amt-4 Ammonium transporter in Caenorhabditis elegans

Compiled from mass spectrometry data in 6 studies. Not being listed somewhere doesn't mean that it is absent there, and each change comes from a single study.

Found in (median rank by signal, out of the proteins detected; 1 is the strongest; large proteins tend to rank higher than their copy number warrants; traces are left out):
intestine	#990 of 2100 (1 study)
whole body	#2500 of 4900 (2 studies, 2000 to 3000)
whole organism	#2700 of 4900 (2 studies, 2400 to 2900)
young adult	#2900 of 5400 (1 study)

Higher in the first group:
cisplatin (300 ug/ml, 6 h) vs untreated, in sek-1 mutants — 1-day-old adult Caenorhabditis elegans sek-1 mutant worms — 1.5-fold (n=4)

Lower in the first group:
day 5 vs day 1 of adulthood, wild type — whole adult C. elegans worms — 1.6-fold (n=4)
day 15 vs day 1 of adulthood, wild type — whole adult C. elegans worms — 2-fold (n=4)

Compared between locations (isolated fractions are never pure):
gonad vs intestine, single-worm tissue — Caenorhabditis elegans — quantified only in intestine, 1 worm (n=6)
gonad vs intestine, tissue pooled from five worms — Caenorhabditis elegans — quantified only in intestine, 5 worms (n=4)
gonad vs intestine — Caenorhabditis elegans — quantified only in intestine (n=3)